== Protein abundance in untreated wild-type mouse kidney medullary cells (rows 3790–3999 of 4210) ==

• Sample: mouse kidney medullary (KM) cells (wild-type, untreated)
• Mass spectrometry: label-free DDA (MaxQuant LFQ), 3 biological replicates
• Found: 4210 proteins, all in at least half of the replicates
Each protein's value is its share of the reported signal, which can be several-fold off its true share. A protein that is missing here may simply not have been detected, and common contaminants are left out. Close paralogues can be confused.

Glmn (Glomulin): 7.1 ppm, found in 2 of 3; Ly6c1/Ly6c2 (Lymphocyte antigen 6C1): 7.1 ppm, found in 2 of 3; Snap29 (Synaptosomal-associated protein 29): 7.1 ppm, found in 2 of 3; Emc7 (Endoplasmic reticulum membrane protein complex subunit 7): 7.1 ppm; Rab5b (Ras-related protein Rab-5B): 7.1 ppm; Atp6v1d (V-type proton ATPase subunit D): 7.1 ppm, found in 2 of 3; Bcl7a (B-cell CLL/lymphoma 7 protein family member A): 7.1 ppm, found in 2 of 3; Rras (Ras-related protein R-Ras): 7.1 ppm, found in 2 of 3; Fgfr1op2 (FGFR1 oncogene partner 2 homolog): 7.1 ppm; Senp7 (Sentrin-specific protease 7): 7 ppm, found in 2 of 3; Tubgcp2 (Gamma-tubulin complex component 2): 7 ppm, found in 2 of 3; Trappc4 (Trafficking protein particle complex subunit 4): 7 ppm; Tle3 (Transducin-like enhancer protein 3): 7 ppm; Riok1 (Serine/threonine-protein kinase RIO1): 7 ppm, found in 2 of 3; Pnpla2 (Patatin-like phospholipase domain-containing protein 2): 7 ppm; Pimreg (Protein PIMREG): 7 ppm, found in 2 of 3; Snta1 (Alpha-1-syntrophin): 7 ppm, found in 2 of 3; Pik3r4 (Phosphoinositide 3-kinase regulatory subunit 4): 7 ppm, found in 2 of 3; Ing5 (Inhibitor of growth protein 5): 7 ppm, found in 2 of 3; Yrdc (Threonylcarbamoyl-AMP synthase): 7 ppm; Fsaf1 (40S small subunit processome assembly factor 1): 7 ppm.
Yipf5 (Protein YIPF5): 7 ppm, found in 2 of 3; Abcc1 (Multidrug resistance-associated protein 1): 6.9 ppm, found in 2 of 3; Rsbn1 (Lysine-specific demethylase 9): 6.9 ppm; Ascc3 (Activating signal cointegrator 1 complex subunit 3): 6.9 ppm, found in 2 of 3; Slc4a4 (Electrogenic sodium bicarbonate cotransporter 1): 6.9 ppm, found in 2 of 3; Lnpk (Endoplasmic reticulum junction formation protein lunapark): 6.9 ppm; Pou2f1/Pou2f3 (POU domain, class 2, transcription factor 1): 6.9 ppm; Cenpb (Major centromere autoantigen B): 6.9 ppm; Naf1 (H/ACA ribonucleoprotein complex non-core subunit NAF1): 6.9 ppm; Caap1 (Caspase activity and apoptosis inhibitor 1): 6.9 ppm; Emc3 (ER membrane protein complex subunit 3): 6.9 ppm, found in 2 of 3; Prkab1 (5'-AMP-activated protein kinase subunit beta-1): 6.9 ppm, found in 2 of 3; Adam10 (Disintegrin and metalloproteinase domain-containing protein 10): 6.9 ppm; Mettl26 (Methyltransferase-like 26): 6.9 ppm, found in 2 of 3; Kifap3 (Kinesin-associated protein 3): 6.9 ppm; Pop4 (Ribonuclease P protein subunit p29): 6.9 ppm; Anapc10 (Anaphase-promoting complex subunit 10): 6.9 ppm; Rnf181 (E3 ubiquitin-protein ligase RNF181): 6.8 ppm, found in 2 of 3; Terf2ip (Telomeric repeat-binding factor 2-interacting protein 1): 6.8 ppm; Clcn5 (H(+)/Cl(-) exchange transporter 5): 6.8 ppm; Tmed1 (Transmembrane emp24 domain-containing protein 1): 6.8 ppm.
Prpf39 (Pre-mRNA-processing factor 39): 6.8 ppm, found in 2 of 3; Serpinb6b (NK13): 6.8 ppm, found in 2 of 3; Kdsr (3-ketodihydrosphingosine reductase): 6.8 ppm, found in 2 of 3; Ssh3 (Protein phosphatase Slingshot homolog 3): 6.8 ppm, found in 2 of 3; Pdlim1 (PDZ and LIM domain protein 1): 6.8 ppm, found in 2 of 3; Amacr (Alpha-methylacyl-CoA racemase): 6.8 ppm, found in 2 of 3; Map6 (Microtubule-associated protein 6): 6.8 ppm, found in 2 of 3; Itfg1 (T-cell immunomodulatory protein): 6.7 ppm, found in 2 of 3; Ddx49 (Probable ATP-dependent RNA helicase DDX49): 6.7 ppm, found in 2 of 3; Pcgf2 (Polycomb group RING finger protein 2): 6.7 ppm, found in 2 of 3; Phf23 (PHD finger protein 23): 6.7 ppm; Prune1 (Exopolyphosphatase PRUNE1): 6.7 ppm; Cep170b (Centrosomal protein of 170 kDa protein B): 6.7 ppm, found in 2 of 3; Dnajc17 (DnaJ homolog subfamily C member 17): 6.7 ppm, found in 2 of 3; Clp1 (Polyribonucleotide 5'-hydroxyl-kinase Clp1): 6.7 ppm, found in 2 of 3; Orc5 (Origin recognition complex subunit 5): 6.7 ppm; Pcsk9 (Proprotein convertase subtilisin/kexin type 9): 6.7 ppm; Dnajb4 (DnaJ homolog subfamily B member 4): 6.7 ppm, found in 2 of 3; Gdpd1 (Lysophospholipase D GDPD1): 6.7 ppm, found in 2 of 3; Rnf113a2 (Ring finger protein 113A2): 6.7 ppm; Gtf2h1 (General transcription factor IIH subunit 1): 6.6 ppm.
Parvb (Beta-parvin): 6.6 ppm; Znf330 (Zinc finger protein 330): 6.6 ppm, found in 2 of 3; Chka (Choline kinase alpha): 6.6 ppm; Rabep2 (Rab GTPase-binding effector protein 2): 6.6 ppm, found in 2 of 3; Mapk11 (Mitogen-activated protein kinase 11): 6.6 ppm; Surf2 (Surfeit locus protein 2): 6.6 ppm; Mios (GATOR2 complex protein MIOS): 6.6 ppm, found in 2 of 3; Elovl5 (Very long chain fatty acid elongase 5): 6.5 ppm, found in 2 of 3; Dock8 (Dedicator of cytokinesis protein 8): 6.5 ppm, found in 2 of 3; Rnf121 (E3 ubiquitin ligase Rnf121): 6.5 ppm; Sec22a (Vesicle-trafficking protein SEC22a): 6.5 ppm, found in 2 of 3; Sigirr (Single Ig IL-1-related receptor): 6.5 ppm, found in 2 of 3; Agfg2 (Arf-GAP domain and FG repeat-containing protein 2): 6.5 ppm, found in 2 of 3; Actr5 (Actin-related protein 5): 6.5 ppm; Nfya (Nuclear transcription factor Y subunit alpha): 6.5 ppm, found in 2 of 3; Nfic (Nuclear factor 1 C-type): 6.5 ppm, found in 2 of 3; Kctd5 (BTB/POZ domain-containing protein KCTD5): 6.5 ppm, found in 2 of 3; Proser2 (Proline and serine-rich protein 2): 6.4 ppm, found in 2 of 3; Xpo4 (Exportin-4): 6.4 ppm, found in 2 of 3; Scamp2 (Secretory carrier-associated membrane protein 2): 6.4 ppm, found in 2 of 3; Rptor (Regulatory-associated protein of mTOR): 6.4 ppm.
Cog4 (Conserved oligomeric Golgi complex subunit 4): 6.4 ppm, found in 2 of 3; Ecd (Protein ecdysoneless homolog): 6.3 ppm, found in 2 of 3; Osbpl1a (Oxysterol-binding protein-related protein 1): 6.3 ppm; Lpcat4 (Lysophospholipid acyltransferase LPCAT4): 6.3 ppm, found in 2 of 3; Mapk12 (Mitogen-activated protein kinase 12): 6.3 ppm, found in 2 of 3; Galns (N-acetylgalactosamine-6-sulfatase): 6.3 ppm, found in 2 of 3; Kank3 (KN motif and ankyrin repeat domain-containing protein 3): 6.3 ppm, found in 2 of 3; Septin6 (Septin-6): 6.3 ppm; Ascc2 (Activating signal cointegrator 1 complex subunit 2): 6.3 ppm, found in 2 of 3; Bloc1s4 (Biogenesis of lysosome-related organelles complex 1 subunit 4): 6.3 ppm, found in 2 of 3; Gtf2a1 (Transcription initiation factor IIA subunit 1): 6.2 ppm, found in 2 of 3; Gtpbp6 (Putative GTP-binding protein 6): 6.2 ppm, found in 2 of 3; Dguok (Deoxyguanosine kinase, mitochondrial): 6.2 ppm, found in 2 of 3; Atg5 (Autophagy protein 5): 6.2 ppm, found in 2 of 3; Abhd12 (Lysophosphatidylserine lipase ABHD12): 6.2 ppm; Gtf2a2 (Transcription initiation factor IIA subunit 2): 6.2 ppm, found in 2 of 3; Hbs1l (HBS1-like protein): 6.2 ppm; Kif13b (Kinesin-like protein): 6.2 ppm; Rc3h1 (Roquin-1): 6.1 ppm; D030056L22Rik (Uncharacterized protein C9orf40 homolog): 6.1 ppm, found in 2 of 3; Ndufb11 (NADH dehydrogenase [ubiquinone] 1 beta subcomplex subunit 11, mitochondrial): 6.1 ppm, found in 2 of 3.
Stbd1 (Starch-binding domain-containing protein 1): 6.1 ppm, found in 2 of 3; Saal1 (Protein SAAL1): 6.1 ppm; Smpdl3b (Acid sphingomyelinase-like phosphodiesterase 3b): 6.1 ppm; Rap1a (Ras-related protein Rap-1A): 6.1 ppm, found in 2 of 3; Wls (Protein wntless homolog): 6.1 ppm; Recql (ATP-dependent DNA helicase Q1): 6 ppm; Camsap3 (Calmodulin-regulated spectrin-associated protein 3): 6 ppm, found in 2 of 3; Endod1 (Endonuclease domain-containing 1 protein): 6 ppm, found in 2 of 3; Cnot7 (CCR4-NOT transcription complex subunit 7): 6 ppm, found in 2 of 3; Ankrd1 (Ankyrin repeat domain-containing protein 1): 6 ppm; Lsm1 (U6 snRNA-associated Sm-like protein LSm1): 6 ppm; Birc5 (Baculoviral IAP repeat-containing protein 5): 5.9 ppm; Cdk7 (Cyclin-dependent kinase 7): 5.9 ppm, found in 2 of 3; Med31 (Mediator of RNA polymerase II transcription subunit 31): 5.9 ppm; Rwdd4 (RWD domain-containing protein 4): 5.9 ppm; Gtpbp3 (5-taurinomethyluridine-[tRNA] synthase subunit GTPB3, mitochondrial): 5.8 ppm; Cops7b (COP9 signalosome complex subunit 7b): 5.8 ppm, found in 2 of 3; Supt7l (STAGA complex 65 subunit gamma): 5.8 ppm; Lrch3 (DISP complex protein LRCH3): 5.8 ppm; Dhrs3 (Short-chain dehydrogenase/reductase 3): 5.8 ppm, found in 2 of 3; Kin (DNA/RNA-binding protein KIN17): 5.8 ppm.
Cog2 (Conserved oligomeric Golgi complex subunit 2): 5.8 ppm, found in 2 of 3; Tti1 (TELO2-interacting protein 1 homolog): 5.8 ppm; Ddx31 (ATP-dependent DNA helicase DDX31): 5.8 ppm, found in 2 of 3; Rcc1l (RCC1-like G exchanging factor-like protein): 5.8 ppm; Nop9 (Nucleolar protein 9): 5.8 ppm, found in 2 of 3; Erlec1 (Endoplasmic reticulum lectin 1): 5.7 ppm, found in 2 of 3; Ggps1 (Geranylgeranyl pyrophosphate synthase): 5.7 ppm; Med25 (Mediator of RNA polymerase II transcription subunit 25): 5.7 ppm; Isca2 (Iron-sulfur cluster assembly 2 homolog, mitochondrial): 5.7 ppm, found in 2 of 3; Akirin2 (Akirin-2): 5.7 ppm; Mrtfb (Myocardin-related transcription factor B): 5.7 ppm, found in 2 of 3; Q91Z58 (Uncharacterized protein C6orf132 homolog): 5.7 ppm, found in 2 of 3; Dusp12 (Dual specificity protein phosphatase 12): 5.7 ppm; Uap1 (UDP-N-acetylhexosamine pyrophosphorylase): 5.6 ppm, found in 2 of 3; Agap3 (Arf-GAP with GTPase, ANK repeat and PH domain-containing protein 3): 5.6 ppm, found in 2 of 3; Cxxc1 (CXXC-type zinc finger protein 1): 5.6 ppm, found in 2 of 3; Scfd2 (Sec1 family domain-containing protein 2): 5.6 ppm; Trappc13 (Trafficking protein particle complex subunit 13): 5.6 ppm; Necap2 (Adaptin ear-binding coat-associated protein 2): 5.6 ppm, found in 2 of 3; Tfb1m (Dimethyladenosine transferase 1, mitochondrial): 5.6 ppm; Sparc (SPARC): 5.6 ppm, found in 2 of 3.
Nudt19 (Acyl-coenzyme A diphosphatase NUDT19): 5.6 ppm, found in 2 of 3; Kifc5b (Kinesin-like protein): 5.6 ppm; Nagk (N-acetyl-D-glucosamine kinase): 5.6 ppm; Ankrd40 (Ankyrin repeat domain-containing protein 40): 5.6 ppm; Ercc2 (General transcription and DNA repair factor IIH helicase subunit XPD): 5.6 ppm; Snx7 (Sorting nexin-7): 5.5 ppm, found in 2 of 3; Acad10 (Acyl-CoA dehydrogenase family member 10): 5.5 ppm, found in 2 of 3; Apoo (MICOS complex subunit Mic26): 5.5 ppm, found in 2 of 3; Commd10 (COMM domain-containing protein 10): 5.5 ppm; Sbf1 (Myotubularin-related protein 5): 5.5 ppm, found in 2 of 3; Aagab (Alpha- and gamma-adaptin-binding protein p34): 5.5 ppm, found in 2 of 3; Vps4a (Vacuolar protein sorting-associated protein 4A): 5.5 ppm, found in 2 of 3; Bnip1 (Vesicle transport protein SEC20): 5.5 ppm, found in 2 of 3; Polr3e (DNA-directed RNA polymerase III subunit RPC5): 5.4 ppm; Psmf1 (Proteasome inhibitor PI31 subunit): 5.4 ppm; Chchd7 (Coiled-coil-helix-coiled-coil-helix domain-containing protein 7): 5.4 ppm, found in 2 of 3; Plekhf2 (Pleckstrin homology domain-containing family F member 2): 5.4 ppm, found in 2 of 3; Aldh7a1 (Alpha-aminoadipic semialdehyde dehydrogenase): 5.4 ppm; Arl15 (ADP-ribosylation factor-like protein 15): 5.4 ppm; Cars2 (Probable cysteine--tRNA ligase, mitochondrial): 5.4 ppm, found in 2 of 3; Tmem176a (Transmembrane protein 176A): 5.4 ppm, found in 2 of 3.
Ints6 (Integrator complex subunit 6): 5.3 ppm, found in 2 of 3; Odr4 (Protein odr-4 homolog): 5.3 ppm, found in 2 of 3; Cyba (Cytochrome b-245 light chain): 5.3 ppm, found in 2 of 3; Tbc1d10a (TBC1 domain family member 10A): 5.3 ppm, found in 2 of 3; Ccnl1 (Cyclin-L1): 5.3 ppm; DSCC1 (Sister chromatid cohesion protein DCC1): 5.3 ppm; Tfdp1 (Transcription factor Dp-1): 5.3 ppm, found in 2 of 3; Aff4 (AF4/FMR2 family member 4): 5.3 ppm; Rbm15b (Putative RNA-binding protein 15B): 5.3 ppm; Csnk1d (Casein kinase I isoform delta): 5.2 ppm, found in 2 of 3; Ppp2r5a (Serine/threonine-protein phosphatase 2A 56 kDa regulatory subunit alpha isoform): 5.2 ppm, found in 2 of 3; Top2b (DNA topoisomerase 2-beta): 5.2 ppm, found in 2 of 3; Rnf126 (E3 ubiquitin-protein ligase RNF126): 5.2 ppm, found in 2 of 3; Cul7 (Cullin-7): 5.2 ppm, found in 2 of 3; Mgat1 (Alpha-1,3-mannosyl-glycoprotein 2-beta-N-acetylglucosaminyltransferase): 5.1 ppm; Lrch4 (Leucine-rich repeat and calponin homology domain-containing protein 4): 5.1 ppm; Ints11 (Integrator complex subunit 11): 5.1 ppm; Commd5 (COMM domain-containing protein 5): 5.1 ppm, found in 2 of 3; Sema3a (Semaphorin-3A): 5.1 ppm, found in 2 of 3; Enoph1 (Enolase-phosphatase E1): 5.1 ppm, found in 2 of 3; Hint3 (Adenosine 5'-monophosphoramidase HINT3): 5.1 ppm.
Ypel5 (Protein yippee-like 5): 5.1 ppm, found in 2 of 3; Smg1 (Serine/threonine-protein kinase SMG1): 5.1 ppm; Grhl2 (Grainyhead-like protein 2 homolog): 5 ppm, found in 2 of 3; Map4k3 (Mitogen-activated protein kinase kinase kinase kinase 3): 5 ppm, found in 2 of 3; Ap1ar (AP1AR): 5 ppm; Acbd6 (Acyl-CoA-binding domain-containing protein 6): 5 ppm; Kif2c (Kinesin-like protein KIF2C): 5 ppm, found in 2 of 3; Arih2 (E3 ubiquitin-protein ligase ARIH2): 5 ppm; Ess2 (Splicing factor ESS-2 homolog): 5 ppm; Tpcn1 (Two pore calcium channel protein 1): 5 ppm, found in 2 of 3; Pip4k2b (Phosphatidylinositol 5-phosphate 4-kinase type-2 beta): 5 ppm, found in 2 of 3; Limd2 (LIM domain-containing protein 2): 4.9 ppm, found in 2 of 3; Tmem237 (Transmembrane protein 237): 4.9 ppm, found in 2 of 3; Traf2 (TNF receptor-associated factor 2): 4.9 ppm, found in 2 of 3; Cog3 (Conserved oligomeric Golgi complex subunit 3): 4.9 ppm, found in 2 of 3; Tex264 (Testis-expressed protein 264 homolog): 4.9 ppm, found in 2 of 3; Gins3 (DNA replication complex GINS protein PSF3): 4.9 ppm; Ipo8 (Importin-8): 4.9 ppm, found in 2 of 3; Epn3 (Epsin-3): 4.9 ppm, found in 2 of 3; Cog6 (Conserved oligomeric Golgi complex subunit 6): 4.9 ppm, found in 2 of 3; Man2b2 (Epididymis-specific alpha-mannosidase): 4.9 ppm, found in 2 of 3.